**VIPP2-TurboID proximity labeling in Chlamydomonas reinhardtii after hydrogen peroxide stress**

VIPP2, a stress-induced paralog of the thylakoid biogenesis protein VIPP1, was fused to TurboID and expressed in Chlamydomonas UVM4 cells. Cultures were treated with 2 mM hydrogen peroxide for four hours, and proteins biotinylated with endogenous biotin were captured on streptavidin. Chloroplast-targeted mCherry-TurboID lines under the same treatment served as controls.

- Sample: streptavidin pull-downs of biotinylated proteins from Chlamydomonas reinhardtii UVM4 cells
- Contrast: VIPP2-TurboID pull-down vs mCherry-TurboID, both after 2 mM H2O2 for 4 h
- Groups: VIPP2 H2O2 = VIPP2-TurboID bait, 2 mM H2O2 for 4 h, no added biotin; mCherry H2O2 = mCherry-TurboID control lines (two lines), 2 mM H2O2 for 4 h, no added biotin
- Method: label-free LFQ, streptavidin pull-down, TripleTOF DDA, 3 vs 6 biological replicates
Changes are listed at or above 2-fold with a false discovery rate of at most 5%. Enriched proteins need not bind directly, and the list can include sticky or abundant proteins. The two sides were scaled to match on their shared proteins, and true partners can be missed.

Of 193 proteins tested, 1 was enriched.

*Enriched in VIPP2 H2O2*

| Gene name | Protein | Factor | Same direction in |
| --- | --- | --- | --- |
| CHLRE_07g325736v5 | Plastid lipid-associated protein/fibrillin conserved domain-containing protein | 2.8× | 3/3 |

A fibrillin-domain plastid lipid-associated protein is enriched above the threshold; it is also enriched with VIPP1 as bait. Fibrillins are typically associated with plastoglobules and thylakoid membranes.